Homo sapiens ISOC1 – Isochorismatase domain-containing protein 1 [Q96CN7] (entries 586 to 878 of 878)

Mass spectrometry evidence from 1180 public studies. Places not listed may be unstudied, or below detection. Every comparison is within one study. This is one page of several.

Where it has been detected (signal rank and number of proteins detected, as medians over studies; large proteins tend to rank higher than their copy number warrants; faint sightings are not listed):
- embryonic stem cells: rank 3200 of 7200 (5 studies, 2600 to 3700)
- A549 cells (Homo sapiens with Human adenovirus C serotype 5): rank 2800 of 5600 (1 study)
- HFFF-TERT fibroblasts: rank 2900 of 5700 (1 study)
- SCaBER cells: rank 2800 of 5400 (1 study)
- glioblastoma tumor: rank 2100 of 3100 (1 study)
- temporal artery: rank 2500 of 4200 (1 study)
- mesenchymal stem cells: rank 3200 of 6900 (2 studies, 1900 to 4400)
- A1847 cells: rank 2500 of 4400 (1 study)
- cancer cell lines: rank 3200 of 6900 (2 studies, 1700 to 4600)
- iPSC-derived retinal pigment epithelium: rank 3300 of 7600 (1 study)
- cerebellum: rank 2400 of 3800 (3 studies, 1600 to 2600)
- NALM-6 cells: rank 3500 of 8100 (1 study)
- iPSC-derived myoblasts: rank 2900 of 5700 (1 study)
- iPSC-derived astrocytes: rank 3200 of 6800 (4 studies, 2000 to 3600)
- induced regulatory T cells: rank 2300 of 3500 (1 study)
- endothelial cells: rank 2600 of 4300 (1 study)
- valve interstitial cells: rank 3400 of 7600 (1 study)
- OCI-AML5 cells: rank 3000 of 5900 (1 study)
- H4 neuroglioma cells: rank 2300 of 3500 (1 study)
- EOL-1 cells: rank 3000 of 5900 (1 study)
- hepatic stellate cells: rank 3200 of 6400 (1 study)
- hTERT RPE-1 cells: rank 3300 of 7100 (3 studies, 2200 to 4100)
- MRC-5 cells: rank 3000 of 5900 (1 study)
- NB4 cells: rank 2800 of 4900 (2 studies, 2300 to 3300)
- RPTEC/TERT1 cells: rank 2500 of 4000 (1 study)
- dermal lymphatic endothelial cells: rank 2700 of 4600 (1 study)
- iPSC-derived neuronal cells: rank 3500 of 7600 (1 study)
- limbal epithelial stem cells: rank 2600 of 4100 (1 study)
- iPSC-derived macrophages: rank 2900 of 5300 (3 studies, 2500 to 3300)
- HFFF-TERT fibroblasts (Homo sapiens with Human betaherpesvirus 5): rank 3400 of 7000 (2 studies)
- carotid atherosclerotic plaque: rank 2700 of 4400 (1 study)
- SEM cells: rank 3700 of 8100 (1 study)
- epidermis of skin equivalent: rank 2500 of 3700 (1 study)
- HFFF-TERT fibroblasts (Homo sapiens with Vaccinia virus): rank 3100 of 5800 (1 study)
- PEO1 cells: rank 3200 of 6300 (1 study)
- osteoblasts: rank 3400 of 7100 (1 study)
- head and neck squamous cell carcinoma tumor: rank 3900 of 9200 (1 study)
- SK-HEP-1 cells: rank 2500 of 3600 (1 study)
- peripheral blood AML blasts: rank 3100 of 5500 (1 study)
- A549 cells (Homo sapiens with Simian adenovirus Y25 with Severe acute respiratory syndrome coronavirus 2): rank 3300 of 6400 (1 study)
- A-498 cells: rank 3600 of 7400 (1 study)
- A431/CCKBR cells: rank 2500 of 3500 (1 study)
- KG-1 cells: rank 3200 of 6000 (1 study)
- synovial fibroblasts: rank 3200 of 6000 (1 study)
- acute myeloid leukemia cells: rank 2700 of 4300 (1 study)
- Mono-Mac-6 cells: rank 3200 of 6000 (1 study)
- DKFZ-BT40 cells: rank 3200 of 5600 (1 study)
- HK-2 cells (Homo sapiens with Severe acute respiratory syndrome coronavirus 2): rank 2800 of 4300 (1 study)
- SW480 and SW620 cells: rank 2600 of 3700 (1 study)
- MRC-5 cells (Homo sapiens with Simian adenovirus Y25 with Severe acute respiratory syndrome coronavirus 2): rank 3300 of 5900 (1 study)
- macrophages: rank 2700 of 3900 (1 study)
- TIG-3 cells: rank 3500 of 6700 (1 study)
- vertebra bone marrow: rank 3200 of 5400 (1 study)
- foreskin fibroblasts: rank 3700 of 7200 (1 study)
- NT2-D1 cells: rank 3000 of 4800 (1 study)
- JeKo-1 cells: rank 3200 of 5500 (1 study)
- KMS-34 cells: rank 3000 of 4700 (1 study)
- MM6 cells: rank 3400 of 5900 (1 study)
- induced hepatocytes: rank 3400 of 5900 (1 study)
- RPE-1 cells: rank 3000 of 4600 (1 study)
- astrocytes: rank 3200 of 4800 (2 studies, 2800 to 3600)
- skull bone marrow: rank 3000 of 4300 (1 study)
- OCI-Ly1 cells: rank 4100 of 7900 (1 study)
- pelvis bone marrow: rank 3400 of 5500 (1 study)
- BJ-5ta cells: rank 3800 of 6400 (1 study)
- kidney tubular epithelial cells: rank 4600 of 9200 (1 study)
- temporal cortex: rank 3500 of 5300 (1 study)
- ARPE-19 cells: rank 4400 of 8300 (1 study)
- EBC-1 cells: rank 4100 of 7100 (1 study)
- HCCLM3 cells: rank 3700 of 5800 (1 study)
- bone marrow mesenchymal stromal cells: rank 3700 of 5800 (1 study)
- astrocytes (Homo sapiens with Severe acute respiratory syndrome coronavirus 2): rank 3700 of 5600 (1 study)
- MEL202 R625G-DEG cells: rank 4400 of 7900 (1 study)
- renal proximal tubular epithelial cells (Homo sapiens with BK polyomavirus): rank 4300 of 7500 (1 study)
- CA1 region of hippocampus: rank 3600 of 5300 (1 study)
- skin fibroblasts: rank 4300 of 7300 (2 studies, 2800 to 5800)
- Ewing sarcoma cells: rank 4300 of 7300 (1 study)
- astrocytes (Homo sapiens with Human immunodeficiency virus 1 with Severe acute respiratory syndrome coronavirus 2): rank 3800 of 5600 (1 study)
- renal proximal tubular epithelial cells: rank 4400 of 7500 (1 study)
- MD55A3 cells: rank 4500 of 7700 (1 study)
- luminal progenitor cells: rank 4000 of 5800 (1 study)
- N/TERT-1 keratinocytes: rank 4400 of 6900 (1 study)
- HFFF2 cells (Homo sapiens with Human betaherpesvirus 5): rank 4500 of 6800 (1 study)
- K029A cells: rank 4600 of 6600 (1 study)
- KBM-7 cells: rank 4900 of 7500 (1 study)
- fibroblasts: rank 5100 of 7600 (1 study)
- NCI-H929 cells: rank 5800 of 8500 (1 study)

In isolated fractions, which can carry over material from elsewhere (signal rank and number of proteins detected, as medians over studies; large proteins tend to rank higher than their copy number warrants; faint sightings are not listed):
- spinal microtissues, culture medium: rank 17 of 830 (1 study)
- SH-SY5Y cells, extracellular neuromelanin-like granules: rank 93 of 1900 (1 study)
- T24 cells, extracellular matrix: rank 88 of 880 (1 study)
- UM-UC-3 cells, extracellular matrix: rank 77 of 650 (1 study)
- SW480 cells, culture medium: rank 240 of 5100 (1 study)
- LS1034 cells, culture medium: rank 340 of 5700 (1 study)
- MCF-7 cells, culture medium: rank 120 of 580 (1 study)
- MCF-7 cells, extracellular vesicles: rank 300 of 2300 (2 studies, 210 to 390)
- HEK293F cells, cytosol: rank 360 of 2900 (1 study)
- iPSC-derived cardiomyocytes, culture medium: rank 270 of 1500 (1 study)
- NLF cells, plasma membrane: rank 470 of 4300 (1 study)
- SH-SY5Y cells, mitochondria: rank 390 of 3000 (1 study)
- JEG-3 cells, extracellular vesicles (Homo sapiens with Zika virus): rank 300 of 1600 (1 study)
- IMR-90 cells, soluble fraction: rank 640 of 7100 (1 study)
- T128 cells, cell surface: rank 440 of 2800 (1 study)
- HEK293F cells, cytoplasm: rank 690 of 5700 (1 study)
- JEG-3 cells, extracellular vesicles: rank 370 of 1600 (1 study)
- N/TERT keratinocytes, cell surface: rank 530 of 2800 (1 study)
- fibroblasts, culture medium: rank 420 of 1700 (1 study)
- HEK293 cells, cytosol: rank 640 of 3500 (1 study)
- HCT116 cells, culture medium: rank 540 of 2400 (2 studies, 380 to 700)
- blood plasma, depleted of abundant proteins: rank 660 of 3500 (2 studies, 530 to 800)
- LoVo cells, culture medium: rank 520 of 2100 (1 study)
- C91/PL cells, virions (Homo sapiens with Human T-lymphotropic virus 1): rank 510 of 2100 (1 study)
- HEK293T cells, REEP5-positive ER membrane vesicles: rank 710 of 3700 (1 study)
- HD-MB03 cells, nucleus: rank 560 of 2200 (1 study)
- retina, lysis buffer extract: rank 810 of 4400 (1 study)
- Caco-2 cells, culture medium: rank 570 of 2200 (1 study)
- colorectal cancer cell lines, culture medium: rank 810 of 4100 (1 study)
- lung cancer cell lines, culture medium: rank 870 of 4100 (1 study)
- amniotic fluid, extracellular vesicles: rank 900 of 4100 (2 studies, 600 to 1200)
- Kelly cells, plasma membrane: rank 810 of 3400 (1 study)
- BEAS-2B cells, cytoplasm: rank 880 of 3800 (1 study)
- SK-N-BE(2)-C cells, plasma membrane: rank 1000 of 4900 (1 study)
- HUVEC, culture medium: rank 820 of 3100 (1 study)
- neuroblastoma xenograft, plasma membrane: rank 960 of 4200 (1 study)
- foreskin fibroblasts, cytoplasm: rank 1200 of 5900 (1 study)
- NCI-H358 cells in decellularized lung scaffold, extracellular matrix extract (Homo sapiens with Rattus norvegicus): rank 830 of 3000 (1 study)
- HEK293 cells, soluble fraction: rank 1000 of 4300 (1 study)
- HEK293 cells, Sarkosyl-soluble fraction: rank 940 of 3300 (1 study)
- liver, low-speed pellet: rank 990 of 3600 (1 study)
- HEK293T cells, microsomes: rank 1300 of 6400 (1 study)
- K562 cells, NP-40-soluble fraction: rank 1200 of 5400 (1 study)
- NGP cells, plasma membrane: rank 1300 of 5500 (1 study)
- pancreatic cancer cell lines, culture medium: rank 1100 of 4100 (1 study)
- cancer-associated fibroblasts, culture medium: rank 1100 of 4100 (1 study)
- angular gyrus, sarkosyl-insoluble fraction: rank 1100 of 4000 (1 study)
- colorectal cancer organoids, culture medium: rank 1100 of 3700 (1 study)
- LAPC-4 cells, extracellular vesicles: rank 1700 of 5600 (1 study)
- engineered vascular tissue, soluble extract: rank 2300 of 8100 (1 study)

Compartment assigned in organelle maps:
- cytosol: U2OS cells, Flp-In 293 cells, SGBS adipocytes, SGBS preadipocytes, A549 cells

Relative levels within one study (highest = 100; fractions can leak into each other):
- autonomic ganglia cancer cell lines 100, large intestine cancer cell lines 45, stomach cancer cell lines 42, haematopoietic and lymphoid cancer cell lines 39, down to upper aerodigestive tract cancer cell lines 21
- MCF7 cells 100, LCC2 cells 64, HCC1187 cells 35, SK-BR-3 cells 34, down to BT-549 cells 22
- MCF7 cells 100, HCC1419 cells 47, T47D cells 36, CAL-51 cells 35, down to MDA-MB-157 cells 24
- MDA-MB-453 cells 100, HCC2157 cells 74, SUM185PE cells 67, HCC1599 cells 49, down to BT-549 cells 34
- hepatocytes 100, Kupffer cells 5, hepatic stellate cells 4, liver sinusoidal endothelial cells 3
- HT-29 cells 100, RKO cells 75, induced pluripotent stem cells 50
- embryonic stem cells 100, embryoid bodies 92, foreskin fibroblasts 56
- embryoid bodies 100, embryonic stem cells 83, foreskin fibroblasts 56
- SKM-1 cells 100, SD-1 cells 92, UT-7 cells 82, Kasumi-1 cells 80, down to U-937 cells 27
- SK-MEL-1 cells 100, SH-4 cells 84, A375 cells 67, SK-MEL-3 cells 53, down to G-361 cells 40
- COR-L24 cells 100, TT cells 46, KYSE-270 cells 31, SU.86.86 cells 20
- MKN cells 100, NUGC cells 36
- SK-N-AS cells 100, HEK293T cells 18, Jurkat cells 15, CAL-33 cells 4
- HEK293T cells 100, HCT116 cells 91, U2OS cells 64, RPE1 cells 24
- Huh7 cells 100, HepG2 cells 97, PLC/PRF/5 cells 76, HLE cells 73, down to SNU-182 cells 14
- MCF7 cells 100, Jurkat cells 23, K562 cells 21, LPS141 cells 20, down to NCI-H1975 cells 7
- HPAC cells 100, PANC-1 cells 96, MIA PaCa-2 cells 78, AsPC-1 cells 78, down to SW1990 cells 44
- Huh7 cells 100, HepG2 cells 97, PLC/PRF/5 cells 77, HLE cells 73, down to SNU-182 cells 14
- NLF cells 100, SH-SY5Y cells 87, NBL-S cells 26
- CaOV3 cells 100, IGROV1 cells 64, SK-OV-3 cells 60, JHOC-5 cells 59, down to KURAMOCHI cells 9
- fractions of neural stem cells: cytosol 100, whole 96, nucleus 23
- K562 cells 100, MOLM-16 cells 58, NOMO-1 cells 37
- fractions of MDA-MB-231 cells: large extracellular vesicles 100, motile vesicles 79, blebbisomes 69, small extracellular vesicles 22

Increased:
- PeS-9 (4 µM, 48 h) vs DMSO vehicle — human 22Rv1 prostate cancer cells — 1.7× (n=3)
- 22Rv1 prostate cancer cells vs benign RWPE-1 cells, both in MEM — human 22Rv1 prostate cancer cells vs human RWPE-1 benign prostate epithelial cells — 1.8× (n=3)
- myelomeningocele vs healthy fetuses — amniotic fluid supernatant from human fetal pregnancies — 1.6× (n=18)
- 24 h after induction vs uninduced, both DMSO vehicle — chromatin fraction of human BLaER1 cells — 1.6× (n=3)
- SARS-CoV-2 infection (24 h) vs mock — human Calu-3 cells — 1.4× (n=3)
- cortical organoids (IDMA medium) vs undifferentiated iPSCs — 10-week cortical organoids differentiated from human induced pluripotent stem cells vs human induced pluripotent stem cells (UCLiOO017-A-1 line) — 2.3× (n=3)
- 120 days of differentiation vs undifferentiated stem cells — human neocortex-derived neuroepithelial stem cell cultures — 1.6× (n=2)
- rosiglitazone vs solvent control — adipocytes differentiated in culture from stromal vascular fraction cells of human subcutaneous adipose tissue — 7× (n=7)
- cysteine-free medium vs complete medium (24 h) — human HEK293T cells — 1.5× (n=4)
- MG132 vs DMSO in cysteine-free medium — human HEK293T cells — 2.3× (n=4)
- day 12 of hepatogenic differentiation vs day 0 undifferentiated — human induced pluripotent stem cells undergoing hepatogenic differentiation — 2× (n=4)
- day 12 of HC3X differentiation vs day 0 undifferentiated — human induced pluripotent stem cells undergoing hepatogenic differentiation — 3.3× (n=4)
- day 20 of HC3X differentiation vs day 0 undifferentiated — human induced pluripotent stem cells undergoing hepatogenic differentiation — 3.5× (n=4)
- venetoclax-azacitidine resistant subline vs parental — human HL-60 acute myeloid leukemia cells — 2.3× (n=4)
- PHLDA1 silencing vs control shRNA — human IMR-32 neuroblastoma cells stably transduced with shRNA lentivirus — 1.6× (n=5)
- day 2 vs day 0 of neuronal differentiation — H9 human embryonic stem cells differentiating into induced neurons by NGN2 induction — 1.5× (n=2)
- day 4 vs day 0 of neuronal differentiation — H9 human embryonic stem cells differentiating into induced neurons by NGN2 induction — 1.6× (n=2)
- day 6 vs day 0 of neuronal differentiation — H9 human embryonic stem cells differentiating into induced neurons by NGN2 induction — 1.5× (n=2)
- day 8 vs day 0 of neuronal differentiation — H9 human embryonic stem cells differentiating into induced neurons by NGN2 induction — 1.6× (n=2); this study has 2 more such comparisons
- iPSC 201B7 vs parental dermal fibroblasts — human induced pluripotent stem cells 201B7 vs human dermal fibroblasts HDF1388 in culture — 3.6× (n=3)
- day 60 vs day 5 of maturation, cTnC D65A mutant — human iPSC-derived cardiomyocytes — 7.7× (n=3)
- day 17 of differentiation vs day 0 — human induced pluripotent stem cells differentiated into keratinocytes in culture — 1.8× (n=5)
- day 21 of differentiation vs day 0 iPSCs — human Ff-I01 iPSCs differentiated into hepatocyte-like cells in 2D culture — 1.4× (n=3)
- CTL019 CAR-T cells (3 days) vs no CAR-T cells, non-targeting control — human JeKo-1 mantle cell lymphoma cells with CRISPR activation — 1.6× (n=3)
- chronic BRAF-inhibitor resistant vs parental, both DMSO-treated — human K029A melanoma cells — 1.4× (n=3)
- ATP6V1E1 knockdown vs non-targeting control — lysosomes isolated by Lyso-IP from human K562 CRISPRi cells (total lysosomal extract) — 1.9× (n=3)
- PUM2 siRNA vs non-targeting siRNA — human KGN granulosa tumor cells — 1.6× (n=3)
- day 34 vs day 22 of differentiation — kidney organoids differentiated from human induced pluripotent stem cells — 1.7× (n=3)
- hepatocellular carcinoma vs intrahepatic cholangiocarcinoma on normal liver — fresh-frozen tumour tissue from patients with liver or bile duct cancers — 3.3× (n=6)
- cisplatin-resistant vs cisplatin-sensitive — human MDA-MB-231 triple-negative breast cancer cells — 1.5× (n=3)
- E14 (1 µM, 18 h) vs DMSO — human MM.1S multiple myeloma cells — 1.6× (n=4)
- 100 nM crenolanib vs DMSO control — extracellular vesicles secreted by human MOLM-14 acute myeloid leukemia cells — 1.7× (n=3)
- 10 nM crenolanib plus 50 nM HPI-1 vs DMSO control — extracellular vesicles secreted by human MOLM-14 acute myeloid leukemia cells — 1.5× (n=3)
- M1 polarization (LPS + IFN-gamma) vs M2 polarization (IL-4 + IL-13) — in vitro polarized macrophages derived from blood monocytes of healthy donors — 2× (n=3)
- 5 uM brequinar (7 days) vs DMSO — human PaTu-8902 pancreatic cancer cells — 1.3× (n=3)
- ZNF217 knockout vs wild type — human RC-K8 lymphoma cell clones — 1.6× (n=4)
- rosiglitazone vs DMSO (8 days) — in vitro differentiated human SGBS adipocytes — 1.7× (n=3)
- 10 µM TBBPS vs DMSO (8 days) — in vitro differentiated human SGBS adipocytes — 1.5× (n=4)
- early-onset Alzheimer's disease vs age-matched cognitively unimpaired younger controls — post-mortem middle temporal lobe grey matter from human donors — 2.9× (n=11)
- late-onset Alzheimer's disease vs age-matched cognitively unimpaired older controls — post-mortem middle temporal lobe grey matter from human donors — 1.6× (n=31)
- MVA infection (12 h) vs mock-infected (12 h) — PMA-differentiated human THP-1 macrophages — 1.3× (n=2)
- MVA infection with cytosine arabinoside (12 h) vs mock-infected (12 h) — PMA-differentiated human THP-1 macrophages — 1.4× (n=2)
- 2% DMSO vs N2B27 medium without DMSO — human naive pluripotent stem cells differentiated in 2D culture toward trophectoderm — 1.7×

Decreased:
- term vs second trimester gestation — extracellular vesicles isolated from human amniotic fluid — 1.8× (n=6)
- EBV infection (2 days) vs uninfected — primary B cells isolated from human peripheral blood and cultured — 1.3× (n=3)
- EBV infection (4 days) vs uninfected — primary B cells isolated from human peripheral blood and cultured — 1.6× (n=3)
- EBV infection (7 days) vs uninfected — primary B cells isolated from human peripheral blood and cultured — 1.5× (n=3)
- triple-negative breast tumor vs matched adjacent non-tumor tissue — surgically resected breast tissue from patients with triple-negative breast cancer — 1.7× (n=9)
- BT-549 triple-negative breast cancer cells vs non-tumorigenic MCF-10A cells — human BT-549 breast cancer cells vs human MCF-10A breast epithelial cells — 1.6× (n=9)
- primary colorectal carcinoma vs normal adjacent mucosa — colon tissue of patients with metastatic colorectal cancer — 2.1× (n=4)
- colorectal cancer tumor vs adjacent normal tissue — colon tissue from colorectal cancer patients — 1.5× (n=45)
- DAP5 shRNA knockdown vs non-targeting shRNA — human H9 embryonic stem cells grown on Matrigel after passage on mouse feeder fibroblasts — 1.9× (n=4)
- toxic epidermal necrolysis vs healthy skin — pan-cytokeratin-positive keratinocytes laser-microdissected from FFPE skin biopsies of people — 1.9× (n=5)
- invasive carcinoma vs FOXJ1-negative epithelium — laser-microdissected epithelial cells from human fallopian tube lesions and high-grade serous carcinoma — 2.3× (n=6)
- PNPLA3-I148M vs wild-type PNPLA3, both treated with oleic acid for 16 h — human Hep3B hepatoma cells with endogenous PNPLA3 (HiBiT-tagged) — 1.5× (n=8)
- LYN knockout vs wild type — secreted proteins in serum-free conditioned medium of human HS-5 bone marrow stromal cells — quantified only in LYN WT (n=3)
- ionizing radiation-induced senescence vs proliferating cells — human hTERT RPE-1 retinal pigment epithelial cells — 1.8× (n=4)
- lesional vs non-lesional skin of psoriasis patients — laser-microdissected inner epidermis (excluding stratum corneum) of human skin biopsies — 1.5× (n=8)
- day 5 vs day 0 of doxycycline-induced NGN3 differentiation — human NGN3-inducible iPSC-derived neurons (NGN3m line) differentiated in culture — 2.5× (n=3)
- day 5 vs day 3 of doxycycline-induced NGN3 differentiation — human NGN3-inducible iPSC-derived neurons (NGN3m line) differentiated in culture — 2× (n=3)
- day 7 of differentiation vs day 0 iPSCs — human Ff-I01 iPSCs differentiated into hepatocyte-like cells in 2D culture — 1.7× (n=3)
- day 9 of differentiation vs day 0 iPSCs — human Ff-I01 iPSCs differentiated into hepatocyte-like cells in 2D culture — 1.7× (n=3)
- day 11 of differentiation vs day 0 iPSCs — human Ff-I01 iPSCs differentiated into hepatocyte-like cells in 2D culture — 1.8× (n=3)
- day 13 of differentiation vs day 0 iPSCs — human Ff-I01 iPSCs differentiated into hepatocyte-like cells in 2D culture — 1.4× (n=3)
- PMA vs untreated, in SNORD127-inactivated cells — human K562 cells with SNORD127 gene inactivated — 1.6× (n=3)
- hepatocellular carcinoma tumor vs adjacent non-tumor tissue — liver tissue from patients with hepatocellular carcinoma — 1.8× (n=124)
- lymphocyte-rich hepatocellular carcinoma vs adjacent normal tissue — formalin-fixed paraffin-embedded liver tissue from patients with hepatocellular carcinoma — 1.7× (n=13)
- severe alcohol-related hepatitis vs healthy liver — RIPA-soluble protein fraction of human liver tissue — 1.5× (n=11)
- day 15 of differentiation vs day 0, wild type — human LUHMES cells differentiated towards neurons in culture — 2.4× (n=3)
- FGF2 (24 h) vs control — human MCF-7 breast cancer cells — 1.5× (n=3)
- long-term estrogen-deprived (LTED) vs parental, both serum-starved and unstimulated — human MCF7 breast cancer cells — 1.7× (n=3)
- tamoxifen-resistant (TAMR) vs parental, both serum-starved and unstimulated — human MCF7 breast cancer cells — 1.8× (n=3)
- long-term estrogen-deprived (LTED) cells in their own estrogen-free medium vs parental cells in normal medium — human MCF7 breast cancer cells — 1.6× (n=3)
- tamoxifen-resistant (TAMR) cells with 4-hydroxytamoxifen vs parental cells in normal medium — human MCF7 breast cancer cells — 1.7× (n=3)
- long-term estrogen deprivation vs parental regular medium — human MCF7 breast cancer cells — 1.8× (n=3)
- palbociclib (7 days) vs DMSO, in serum-containing medium — human MDA-MB-231 breast cancer cells — 1.8× (n=2)
- palbociclib (7 days) vs DMSO, serum-free medium for the last 24 h — human MDA-MB-231 breast cancer cells — 1.6× (n=3)
- palbociclib (7 days) vs DMSO — serum-free culture medium of human MDA-MB-231 breast cancer cells — 1.5× (n=3)
- MDA-MB-231 triple-negative breast cancer cells vs non-tumorigenic MCF-10A cells — human MDA-MB-231 breast cancer cells vs human MCF-10A breast epithelial cells — 1.8× (n=9)
- CAF-induced MDSC vs immature dendritic cells — monocyte-derived myeloid cells from healthy human blood donors — 1.9× (n=3)
- pancreatic ductal adenocarcinoma vs normal — formalin-fixed paraffin-embedded pancreas tissue from people — 2.1× (n=9)
- HFrEF with right ventricular dysfunction vs non-failing donor hearts — right ventricular myocardium of human hearts — 1.5× (n=10)
- retinoic acid (7 days) vs vehicle — human SH-SY5Y neuroblastoma cells — 1.6× (n=3)
- differentiated vs undifferentiated, wild type — human SH-SY5Y neuroblastoma cells — 6.1× (n=3)
- retinoic acid in 10% FBS for 6 days vs undifferentiated — human SH-SY5Y neuroblastoma cells — 2.8× (n=3)
- retinoic acid then retinoic acid plus TPA in 10% FBS for 6 days vs undifferentiated — human SH-SY5Y neuroblastoma cells — 2.3× (n=3)
- retinoic acid in 3% FBS for 6 days vs undifferentiated — human SH-SY5Y neuroblastoma cells — 4× (n=3)
- retinoic acid then retinoic acid plus TPA in 3% FBS for 6 days vs undifferentiated — human SH-SY5Y neuroblastoma cells — 3× (n=3)
- differentiation for 10 days vs undifferentiated, wild type — human SH-SY5Y neuroblastoma cells — 3× (n=3)
- 500 nM decitabine vs untreated — human SKOV3-IP1 ovarian cancer cells — 1.6× (n=3)
- SW620 vs SW480 cells — human SW620 colorectal adenocarcinoma cells vs human SW480 colorectal adenocarcinoma cells — 1.3× (n=3)
- 20 nm ammonium gold nanoparticles (15 µg/mL, 24 h) vs untreated — undifferentiated human THP-1 monocytic cells — 1.6× (n=3)
- CPSF6 knockdown vs non-silencing control, both at 37 °C — human U-2 OS osteosarcoma cells — 1.7× (n=4)
- CPSF6 knockdown vs non-silencing control, both at 39 °C — human U-2 OS osteosarcoma cells — 2.1× (n=4)
- TBXT-inhibiting DARPin D4 vs control DARPin E3_5, both with non-targeting sgRNA — human UM-Chor1 chordoma cells expressing Cas9 — 1.5× (n=3)
- TA shRNA knockdown vs no knockdown, both with doxycycline for 9 days — human WaGa Merkel cell carcinoma cells — 2.5× (n=3)
- etoposide-resistant WERI-ETOR vs parental WERI-RB1 — human WERI-RB1 retinoblastoma cells — 3.3× (n=5)

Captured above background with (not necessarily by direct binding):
- 3xFLAG-AMBRA1 pull-down vs 3xFLAG alone, both with pevonedistat — anti-FLAG pull-downs from human BT-16 atypical teratoid rhabdoid tumor cells — 2.1× (n=5)
- alkyne probe ABP865 pull-down vs DMSO — streptavidin pull-downs of probe-labelled HEK293 cell lysate — quantified only in Probe ABP865 (n=3)
- TTC30A wild type pull-down vs control-transfected cells — Strep-Tactin pull-downs from human HEK293T cells — 2× (n=6)
- TTC30B wild type pull-down vs control-transfected cells — Strep-Tactin pull-downs from human HEK293T cells — 2.5× (n=6)
- SLAP-Flag pull-down vs control pull-down — anti-Flag pull-downs from human SW620 colorectal cancer cells — 4.2× (n=3)

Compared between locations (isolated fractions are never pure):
- density fraction 4 (endo-lysosomal-enriched EVs) vs fraction 1 (plasma membrane-enriched EVs) — extracellular vesicles isolated by density gradient from postmortem brain tissue of individuals with Alzheimer's disease — 2.1× lower (n=8)
- nucleus vs cytosol, resting cells — Homo sapiens CD4+ T cells — 3.8× lower (n=3)
- membrane/organelle fraction vs cytosol, resting cells — Homo sapiens CD4+ T cells — 2.5× lower (n=3)
- isolated cerebral vessels vs bulk cortical tissue — cortical brain tissue of healthy adult humans — 3.1× lower (n=4)
- nucleus vs cytoplasm in mock-infected cells — Homo sapiens cultured cells — 14× lower (n=4)
- cultured fibroblasts vs cultured keratinocytes — Homo sapiens — 3× lower (n=5)
- exomeres vs extracellular vesicle pellet, 2D culture — conditioned medium of human DiFi colorectal cancer cells — quantified only in Exomere 2D (n=3)
- supermeres vs extracellular vesicle pellet, 2D culture — conditioned medium of human DiFi colorectal cancer cells — quantified only in Supermere 2D (n=3)
- foreskin fibroblasts vs H9 embryonic stem cells — Homo sapiens — 1.7× lower (n=3)
- foreskin fibroblasts vs HS980 embryonic stem cells — Homo sapiens — 1.5× lower (n=3)
- immortalized HCMEC/D3 cells vs primary HBMVEC — Homo sapiens — 1.6× lower (n=3)
- nuclear fraction vs cytoplasmic fraction — Homo sapiens HEK293F cells — 5.1× lower (n=4)
- hepatic stellate cells vs hepatocytes — Homo sapiens — 25× lower (n=3)
- HepG2 cells vs PH5CH hepatocytes — Homo sapiens — 4.4× higher (n=3)
- HLE cells vs PH5CH hepatocytes — Homo sapiens — 3.2× higher (n=3)
- HT-29 cells vs iPSCs — Homo sapiens — 2× higher (n=3)
- hiPS cells vs HEK293 cells, both carrying inducible KRAB-dCas9 — Homo sapiens — 2.3× lower (n=3)
- KURAMOCHI vs OVSAHO cells — Homo sapiens — 5× lower (n=6)
- KURAMOCHI vs NIHOVCAR3 cells — Homo sapiens — 5.5× lower (n=6)
- KURAMOCHI vs CAOV3 cells — Homo sapiens — 11× lower (n=6)
- liver sinusoidal endothelial cells vs hepatocytes — Homo sapiens — 28× lower (n=3)
- MCF-7 vs HEK293 cells — Homo sapiens — 3.5× higher (n=3)
- MoVes vs small EVs — extracellular vesicles from human MDA-MB-231 breast cancer cells — 3.6× higher (n=3)
- nucleus vs whole cell input — human neural stem cells — 3.3× lower (n=4)
- nucleus vs cytosol — human neural stem cells — 3.9× lower (n=4)
- hSYN1::dTomato+ neurons vs SOX2::EGFP+ progenitors at day 90 — Homo sapiens — 1.4× lower (n=3)
- RKO cells vs iPSCs — Homo sapiens — 1.4× higher (n=3)
- fast-twitch vs slow-twitch fibers, before training — Homo sapiens skeletal muscle fibers — 1.8× lower (n=5)
- spinal cord vs cerebral cortex — formalin-fixed paraffin-embedded mid-gestation human fetal brain tissue (14-16 gestational weeks) — 2.8× higher (n=6)
- large extracellular vesicles vs cell lysate — human SW480 colorectal cancer cells — 1.7× higher (n=3)